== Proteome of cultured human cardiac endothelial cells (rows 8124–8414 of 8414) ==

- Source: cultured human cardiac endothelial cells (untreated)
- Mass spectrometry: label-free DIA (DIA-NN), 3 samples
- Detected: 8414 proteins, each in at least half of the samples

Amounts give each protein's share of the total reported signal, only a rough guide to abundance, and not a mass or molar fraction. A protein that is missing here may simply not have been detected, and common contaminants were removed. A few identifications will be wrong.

Rank,Gene,Protein,Share (ppm),Found in
8124,COL5A3,Collagen alpha-3(V) chain,1,3/3
8125,NBEAL1,Neurobeachin-like protein 1,1,3/3
8126,LMTK2,Serine/threonine-protein kinase LMTK2,1,3/3
8127,GRPEL2,"GrpE protein homolog 2, mitochondrial",1,2/3
8128,MFNG,"Beta-1,3-N-acetylglucosaminyltransferase manic fringe",1,2/3
8129,RTL10,Protein Bop,1,2/3
8130,ZNF277,Zinc finger protein 277,1,3/3
8131,MTRF1L,"Peptide chain release factor 1-like, mitochondrial",1,3/3
8132,RNF135,E3 ubiquitin-protein ligase RNF135,1,3/3
8133,ATAD2B,ATPase family AAA domain-containing protein 2B,1,3/3
8134,CENPF,Centromere protein F,1,2/3
8135,PCDHGA11,Protocadherin gamma-A11,1,3/3
8136,TOPBP1,DNA topoisomerase 2-binding protein 1,0.99,2/3
8137,NABP1,SOSS complex subunit B2,0.99,2/3
8138,ZSCAN26,Zinc finger and SCAN domain-containing protein 26,0.99,3/3
8139,SNCB,Beta-synuclein,0.98,2/3
8140,ZNF770,Zinc finger protein 770,0.98,3/3
8141,ADAMTS9,A disintegrin and metalloproteinase with thrombospondin motifs 9,0.98,3/3
8142,FAM219B,Protein FAM219B,0.98,2/3
8143,TACC3,Transforming acidic coiled-coil-containing protein 3,0.98,3/3
8144,CDCA7L,Cell division cycle-associated 7-like protein,0.98,2/3
8145,ABHD17A,Alpha/beta hydrolase domain-containing protein 17A,0.98,2/3
8146,DISC1,Disrupted in schizophrenia 1 protein,0.97,3/3
8147,SPRING1,SREBP regulating gene protein,0.97,2/3
8148,RGS17,Regulator of G-protein signaling 17,0.97,2/3
8149,TICAM1,TIR domain-containing adapter molecule 1,0.97,3/3
8150,ARMCX4,Armadillo repeat-containing X-linked protein 4,0.97,3/3
8151,PARD3B,Partitioning defective 3 homolog B,0.97,2/3
8152,AMIGO2,Amphoterin-induced protein 2,0.96,2/3
8153,DSCC1,Sister chromatid cohesion protein DCC1,0.96,3/3
8154,C16orf87,UPF0547 protein C16orf87,0.96,3/3
8155,PIAS2,E3 SUMO-protein ligase PIAS2,0.96,2/3
8156,WHR1,Winged helix repair factor 1,0.95,2/3
8157,RUBCN,Run domain Beclin-1-interacting and cysteine-rich domain-containing protein,0.95,3/3
8158,SMAD6,Mothers against decapentaplegic homolog 6,0.95,3/3
8159,NPAT,Protein NPAT,0.95,3/3
8160,INPP5B,"Type II inositol 1,4,5-trisphosphate 5-phosphatase",0.95,2/3
8161,STARD4,StAR-related lipid transfer protein 4,0.95,3/3
8162,KMT2C,Histone-lysine N-methyltransferase 2C,0.94,3/3
8163,LMBRD2,G-protein coupled receptor-associated protein LMBRD2,0.94,3/3
8164,ARHGAP4,Rho GTPase-activating protein 4,0.94,3/3
8165,ALPK3,Alpha-protein kinase 3,0.94,3/3
8166,KLF12,Krueppel-like factor 12,0.94,3/3
8167,MAP3K1,Mitogen-activated protein kinase kinase kinase 1,0.93,2/3
8168,PBX1,Pre-B-cell leukemia transcription factor 1,0.93,3/3
8169,MFSD3,Major facilitator superfamily domain-containing protein 3,0.93,2/3
8170,FBXL2,F-box/LRR-repeat protein 2,0.93,3/3
8171,CRACR2A,EF-hand calcium-binding domain-containing protein 4B,0.93,3/3
8172,ZNF8,Zinc finger protein 8,0.93,2/3
8173,TNKS,Poly [ADP-ribose] polymerase tankyrase-1,0.93,3/3
8174,LENG9,Leukocyte receptor cluster member 9,0.93,2/3
8175,INO80D,INO80 complex subunit D,0.93,3/3
8176,BCL9,B-cell CLL/lymphoma 9 protein,0.92,2/3
8177,DYNC2I2,Cytoplasmic dynein 2 intermediate chain 2,0.92,3/3
8178,NRG1,"Pro-neuregulin-1, membrane-bound isoform",0.91,3/3
8179,ZBTB7B,Zinc finger and BTB domain-containing protein 7B,0.91,2/3
8180,GZF1,GDNF-inducible zinc finger protein 1,0.91,3/3
8181,ARRDC3,Arrestin domain-containing protein 3,0.91,3/3
8182,MMP28,Matrix metalloproteinase-28,0.91,2/3
8183,C9orf72,Guanine nucleotide exchange factor C9orf72,0.91,3/3
8184,EID2,EP300-interacting inhibitor of differentiation 2,0.9,3/3
8185,JOSD1,Josephin-1,0.9,3/3
8186,SCLT1,Sodium channel and clathrin linker 1,0.9,3/3
8187,CPS1,"Carbamoyl-phosphate synthase [ammonia], mitochondrial",0.9,2/3
8188,ANKRD10,Ankyrin repeat domain-containing protein 10,0.89,2/3
8189,ZRSR2P1/ZRSR2,U2 small nuclear ribonucleoprotein auxiliary factor 35 kDa subunit-related protein 1,0.89,2/3
8190,ORMDL1,ORM1-like protein 1,0.89,3/3
8191,TRAF3IP2,E3 ubiquitin ligase TRAF3IP2,0.89,2/3
8192,ING2,Inhibitor of growth protein 2,0.89,3/3
8193,TXNDC16,Thioredoxin domain-containing protein 16,0.89,3/3
8194,COL4A6,Collagen alpha-6(IV) chain,0.88,2/3
8195,ATP2B2,Plasma membrane calcium-transporting ATPase 2,0.88,3/3
8196,SINHCAF,SIN3-HDAC complex-associated factor,0.88,3/3
8197,HLA-DMB,"HLA class II histocompatibility antigen, DM beta chain",0.88,2/3
8198,BBC3,"Bcl-2-binding component 3, isoforms 1/2",0.88,3/3
8199,NAV2,Neuron navigator 2,0.88,2/3
8200,ST3GAL5,"Lactosylceramide alpha-2,3-sialyltransferase",0.88,2/3
8201,RNF130,E3 ubiquitin-protein ligase RNF130,0.87,3/3
8202,TCTN2,Tectonic-2,0.87,2/3
8203,ZNF131,Zinc finger protein 131,0.87,3/3
8204,LOXL1,Lysyl oxidase homolog 1,0.87,2/3
8205,C15orf39,Uncharacterized protein C15orf39,0.86,3/3
8206,CPA4,Carboxypeptidase A4,0.86,2/3
8207,ACAP3,"Arf-GAP with coiled-coil, ANK repeat and PH domain-containing protein 3",0.86,3/3
8208,SDC4,Syndecan-4,0.86,2/3
8209,SMIM11,Small integral membrane protein 11,0.86,3/3
8210,TP53,Cellular tumor antigen p53,0.86,3/3
8211,RUSC2,AP-4 complex accessory subunit RUSC2,0.86,2/3
8212,ZNF292,Zinc finger protein 292,0.85,2/3
8213,MAP3K6,Mitogen-activated protein kinase kinase kinase 6,0.84,2/3
8214,HPS1,BLOC-3 complex member HPS1,0.84,2/3
8215,CEP76,Centrosomal protein of 76 kDa,0.84,2/3
8216,SOX13,Transcription factor SOX-13,0.84,2/3
8217,FAM76A,Protein FAM76A,0.84,3/3
8218,COA1,Cytochrome c oxidase assembly factor 1 homolog,0.84,2/3
8219,PPP1R3B,Protein phosphatase 1 regulatory subunit 3B,0.84,3/3
8220,DALRD3,DALR anticodon-binding domain-containing protein 3,0.83,2/3
8221,OTUD1,OTU domain-containing protein 1,0.83,3/3
8222,IFNAR1,Interferon alpha/beta receptor 1,0.83,3/3
8223,KCTD18,BTB/POZ domain-containing protein KCTD18,0.83,2/3
8224,SLC35D2,Nucleotide sugar transporter SLC35D2,0.83,2/3
8225,PCDHB13,Protocadherin beta-13,0.83,2/3
8226,MAPDA,N6-Methyl-AMP deaminase,0.82,2/3
8227,ARID4A,AT-rich interactive domain-containing protein 4A,0.82,3/3
8228,ZNF407,Zinc finger protein 407,0.82,2/3
8229,MYH15,Myosin-15,0.81,2/3
8230,IFT46,Intraflagellar transport protein 46 homolog,0.8,3/3
8231,IRF7,Interferon regulatory factor 7,0.8,3/3
8232,BTRC,F-box/WD repeat-containing protein 1A,0.8,2/3
8233,TOPORS,E3 ubiquitin-protein ligase Topors,0.8,3/3
8234,FOXO3,Forkhead box protein O3,0.8,2/3
8235,PPP1R35,Protein phosphatase 1 regulatory subunit 35,0.79,2/3
8236,ZNF771,Zinc finger protein 771,0.79,2/3
8237,ZBTB9,Zinc finger and BTB domain-containing protein 9,0.79,2/3
8238,CEP89,Centrosomal protein of 89 kDa,0.79,3/3
8239,ARHGEF40,Rho guanine nucleotide exchange factor 40,0.79,2/3
8240,PDE4B,"3',5'-cyclic-AMP phosphodiesterase 4B",0.78,3/3
8241,INCENP,Inner centromere protein,0.78,2/3
8242,MIGA1,Mitoguardin 1,0.78,2/3
8243,FAM124A,Protein FAM124A,0.78,2/3
8244,KANSL2,KAT8 regulatory NSL complex subunit 2,0.78,3/3
8245,ADAMTS12,A disintegrin and metalloproteinase with thrombospondin motifs 12,0.78,2/3
8246,TMEM39A,Transmembrane protein 39A,0.78,3/3
8247,TNFRSF14,Tumor necrosis factor receptor superfamily member 14,0.78,3/3
8248,TAF1C,TATA box-binding protein-associated factor RNA polymerase I subunit C,0.77,3/3
8249,CNKSR3,Connector enhancer of kinase suppressor of ras 3,0.77,2/3
8250,CTDSPL,CTD small phosphatase-like protein,0.77,2/3
8251,USP35,Ubiquitin carboxyl-terminal hydrolase 35,0.77,2/3
8252,FBXO9,F-box only protein 9,0.77,3/3
8253,FAM193B,Protein FAM193B,0.77,3/3
8254,TTC8,Tetratricopeptide repeat protein 8,0.76,2/3
8255,STC2,Stanniocalcin-2,0.76,2/3
8256,ADIPOR1,Adiponectin receptor protein 1,0.76,3/3
8257,APOBEC3B,DNA dC->dU-editing enzyme APOBEC-3B,0.75,2/3
8258,ZBTB20,Zinc finger and BTB domain-containing protein 20,0.75,2/3
8259,SAMTOR,S-adenosylmethionine sensor upstream of mTORC1,0.75,3/3
8260,ADPRM,Manganese-dependent ADP-ribose/CDP-alcohol diphosphatase,0.75,2/3
8261,TNRC18,Trinucleotide repeat-containing gene 18 protein,0.74,2/3
8262,AKIRIN2,Akirin-2,0.74,2/3
8263,RESF1,Retroelement silencing factor 1,0.74,3/3
8264,PLEKHG4,Puratrophin-1,0.73,2/3
8265,ADCK5,Uncharacterized aarF domain-containing protein kinase 5,0.73,2/3
8266,ATP7B,Copper-transporting ATPase 2,0.73,3/3
8267,RSBN1L,Lysine-specific demethylase RSBN1L,0.72,3/3
8268,FCHO1,F-BAR domain only protein 1,0.72,2/3
8269,LYSMD1,LysM and putative peptidoglycan-binding domain-containing protein 1,0.72,3/3
8270,NACAD,NAC-alpha domain-containing protein 1,0.71,2/3
8271,HOMER1,Homer protein homolog 1,0.71,2/3
8272,TRAF5,TNF receptor-associated factor 5,0.71,2/3
8273,USP53,Ubiquitin carboxyl-terminal hydrolase 53,0.71,3/3
8274,SLC37A1,Glucose-6-phosphate exchanger SLC37A1,0.7,2/3
8275,ZNF276,Zinc finger protein 276,0.7,3/3
8276,HOMEZ,Homeobox and leucine zipper protein Homez,0.7,3/3
8277,CPT1C,Palmitoyl thioesterase CPT1C,0.7,3/3
8278,TRAF3IP1,TRAF3-interacting protein 1,0.69,2/3
8279,SESN1,Sestrin-1,0.69,2/3
8280,IFI44,Interferon-induced protein 44,0.69,2/3
8281,NLGN1,Neuroligin-1,0.69,2/3
8282,DEAF1,Deformed epidermal autoregulatory factor 1 homolog,0.69,2/3
8283,MELTF,Melanotransferrin,0.69,3/3
8284,ZNF106,Zinc finger protein 106,0.68,3/3
8285,ZNF646,Zinc finger protein 646,0.68,2/3
8286,INO80B,INO80 complex subunit B,0.68,3/3
8287,EPC1,Enhancer of polycomb homolog 1,0.68,2/3
8288,ZFHX3,Zinc finger homeobox protein 3,0.68,3/3
8289,TERF1,Telomeric repeat-binding factor 1,0.67,2/3
8290,GJA5,Gap junction alpha-5 protein,0.67,2/3
8291,SLC22A4,Solute carrier family 22 member 4,0.66,2/3
8292,CRY2,Cryptochrome-2,0.65,3/3
8293,TRMT13,tRNA:m(4)X modification enzyme TRM13 homolog,0.65,2/3
8294,BCL6B,B-cell CLL/lymphoma 6 member B protein,0.65,3/3
8295,CPXM2,Inactive carboxypeptidase-like protein X2,0.64,2/3
8296,ZC3H3,Zinc finger CCCH domain-containing protein 3,0.64,3/3
8297,SENP5,Sentrin-specific protease 5,0.64,3/3
8298,GTDC1,tRNA-queuosine alpha-mannosyltransferase,0.64,2/3
8299,PRKCQ,Protein kinase C theta type,0.64,2/3
8300,FANCI,Fanconi anemia group I protein,0.63,2/3
8301,CCNC,Cyclin-C,0.63,2/3
8302,SOWAHC,Ankyrin repeat domain-containing protein SOWAHC,0.63,3/3
8303,BLZF1,Golgin-45,0.62,3/3
8304,NFIX,Nuclear factor 1 X-type,0.62,2/3
8305,PIAS3,E3 SUMO-protein ligase PIAS3,0.62,2/3
8306,CDKN1C,Cyclin-dependent kinase inhibitor 1C,0.62,2/3
8307,FST,Follistatin,0.61,2/3
8308,EGFR,Epidermal growth factor receptor,0.6,2/3
8309,LCMT2,tRNA wybutosine-synthesizing protein 4,0.6,2/3
8310,LDLRAD3,Low-density lipoprotein receptor class A domain-containing protein 3,0.6,2/3
8311,TMEM134,Transmembrane protein 134,0.59,2/3
8312,ARSJ,Arylsulfatase J,0.59,3/3
8313,TMEM143,Transmembrane protein 143,0.59,3/3
8314,RTN1,Reticulon-1,0.59,2/3
8315,ZNF280D,Zinc finger protein 280D,0.59,3/3
8316,KLHL8,Kelch-like protein 8,0.59,2/3
8317,ARF1,ADP-ribosylation factor 1,0.58,2/3
8318,SUV39H2,Histone-lysine N-methyltransferase SUV39H2,0.58,3/3
8319,FAM117A,Protein FAM117A,0.58,2/3
8320,PRICKLE2,Prickle-like protein 2,0.57,2/3
8321,TLL1,Tolloid-like protein 1,0.57,2/3
8322,RHBDD3,Rhomboid domain-containing protein 3,0.57,2/3
8323,PCDH19,Protocadherin-19,0.57,3/3
8324,RAD51,DNA repair protein RAD51 homolog 1,0.56,2/3
8325,CEP128,Centrosomal protein of 128 kDa,0.56,2/3
8326,DUSP4,Dual specificity protein phosphatase 4,0.56,2/3
8327,CHST3,Carbohydrate sulfotransferase 3,0.54,2/3
8328,PHYHD1,Phytanoyl-CoA dioxygenase domain-containing protein 1,0.54,2/3
8329,ZNF217,Zinc finger protein 217,0.54,3/3
8330,TYW3,tRNA wybutosine-synthesizing protein 3 homolog,0.53,3/3
8331,FAM78A,Protein FAM78A,0.53,2/3
8332,RTTN,Rotatin,0.53,2/3
8333,CDKN2B,Cyclin-dependent kinase 4 inhibitor B,0.53,2/3
8334,SYNPO2,Synaptopodin-2,0.52,2/3
8335,TOB2,Protein Tob2,0.52,2/3
8336,RAB3C,Ras-related protein Rab-3C,0.52,2/3
8337,UBOX5,RING finger protein 37,0.52,2/3
8338,N4BP2,NEDD4-binding protein 2,0.52,2/3
8339,KMT2B,Histone-lysine N-methyltransferase 2B,0.51,2/3
8340,SPTLC3,Serine palmitoyltransferase 3,0.51,2/3
8341,SSBP2,Single-stranded DNA-binding protein 2,0.51,3/3
8342,E2F3,Transcription factor E2F3,0.51,3/3
8343,CGAS,Cyclic GMP-AMP synthase,0.5,3/3
8344,RNF144B,E3 ubiquitin-protein ligase RNF144B,0.49,2/3
8345,FIZ1,Flt3-interacting zinc finger protein 1,0.49,2/3
8346,STX1A,Syntaxin-1A,0.49,2/3
8347,RNF6,E3 ubiquitin-protein ligase RNF6,0.49,3/3
8348,DOP1A,Protein DOP1A,0.49,2/3
8349,SANBR,SANT and BTB domain regulator of class switch recombination,0.48,2/3
8350,KLHL21,Kelch-like protein 21,0.48,2/3
8351,HMGXB3,HMG domain-containing protein 3,0.48,2/3
8352,CTC1,CST complex subunit CTC1,0.47,2/3
8353,PAPLN,Papilin,0.47,2/3
8354,ZNF668,Zinc finger protein 668,0.47,2/3
8355,PCLAF,PCNA-associated factor,0.46,2/3
8356,TNFRSF21,Tumor necrosis factor receptor superfamily member 21,0.46,2/3
8357,ABHD17C,Alpha/beta hydrolase domain-containing protein 17C,0.45,2/3
8358,LCOR,Ligand-dependent corepressor,0.45,2/3
8359,IL15RA,Interleukin-15 receptor subunit alpha,0.44,3/3
8360,NUSAP1,Nucleolar and spindle-associated protein 1,0.44,2/3
8361,ZFYVE28,Lateral signaling target protein 2 homolog,0.44,3/3
8362,USP30,Ubiquitin carboxyl-terminal hydrolase 30,0.44,3/3
8363,SLC22A23,Solute carrier family 22 member 23,0.44,2/3
8364,CFAP97,Cilia- and flagella-associated protein 97,0.44,2/3
8365,PLXNB3,Plexin-B3,0.43,2/3
8366,A4GALT,Lactosylceramide 4-alpha-galactosyltransferase,0.43,2/3
8367,SFR1,Swi5-dependent recombination DNA repair protein 1 homolog,0.42,2/3
8368,BCL2L11,Bcl-2-like protein 11,0.42,2/3
8369,HSPBAP1,HSPB1-associated protein 1,0.41,2/3
8370,MTF2,Metal-response element-binding transcription factor 2,0.41,2/3
8371,SEZ6L2,Seizure 6-like protein 2,0.4,2/3
8372,TSEN54,tRNA-splicing endonuclease subunit Sen54,0.4,2/3
8373,WDR25,WD repeat-containing protein 25,0.4,3/3
8374,ZNF503,Zinc finger protein 503,0.4,2/3
8375,SBNO2,Protein strawberry notch homolog 2,0.4,2/3
8376,TSPYL4,Testis-specific Y-encoded-like protein 4,0.39,2/3
8377,SMARCD3,SWI/SNF-related matrix-associated actin-dependent regulator of chromatin subfamily D member 3,0.39,2/3
8378,FAIM,Fas apoptotic inhibitory molecule 1,0.39,2/3
8379,MELK,Maternal embryonic leucine zipper kinase,0.38,2/3
8380,ZNF639,Zinc finger protein 639,0.38,2/3
8381,MMP10,Stromelysin-2,0.38,2/3
8382,ACKR3,Atypical chemokine receptor 3,0.38,2/3
8383,CAMK1D,Calcium/calmodulin-dependent protein kinase type 1D,0.37,2/3
8384,VEGFC,Vascular endothelial growth factor C,0.37,2/3
8385,MBTD1,MBT domain-containing protein 1,0.37,3/3
8386,ZNF654,Zinc finger protein 654,0.37,2/3
8387,NOG,Noggin,0.36,2/3
8388,STK35,Serine/threonine-protein kinase 35,0.36,2/3
8389,CBX4,E3 SUMO-protein ligase CBX4,0.36,2/3
8390,ZNF697,Zinc finger protein 697,0.35,2/3
8391,FAM118A,Protein FAM118A,0.34,2/3
8392,TIPIN,TIMELESS-interacting protein,0.33,2/3
8393,CEP135,Centrosomal protein of 135 kDa,0.33,2/3
8394,PTPDC1,Protein tyrosine phosphatase domain-containing protein 1,0.33,2/3
8395,ZNF791,Zinc finger protein 791,0.31,2/3
8396,NPHP4,Nephrocystin-4,0.31,2/3
8397,MID2,Probable E3 ubiquitin-protein ligase MID2,0.31,2/3
8398,TUSC1,Tumor suppressor candidate gene 1 protein,0.3,3/3
8399,SNAPC3,snRNA-activating protein complex subunit 3,0.3,2/3
8400,COA8,Cytochrome c oxidase assembly factor 8,0.29,2/3
8401,DYNC2I1,Cytoplasmic dynein 2 intermediate chain 1,0.29,2/3
8402,ZNF267,Zinc finger protein 267,0.29,3/3
8403,PTTG1,Securin,0.28,2/3
8404,MDM1,Nuclear protein MDM1,0.26,2/3
8405,ZNHIT1,Zinc finger HIT domain-containing protein 1,0.26,2/3
8406,HIVEP1,Zinc finger protein 40,0.24,2/3
8407,PTPN18,Tyrosine-protein phosphatase non-receptor type 18,0.23,2/3
8408,MTG2,Mitochondrial ribosome-associated GTPase 2,0.22,2/3
8409,MLLT10,Protein AF-10,0.22,2/3
8410,CPXM1,Probable carboxypeptidase X1,0.22,2/3
8411,ZCCHC7,Zinc finger CCHC domain-containing protein 7,0.21,2/3
8412,WBP1L,WW domain binding protein 1-like,0.21,2/3
8413,SH3BP5L,SH3 domain-binding protein 5-like,0.16,2/3
8414,BLM,RecQ-like DNA helicase BLM,0.16,2/3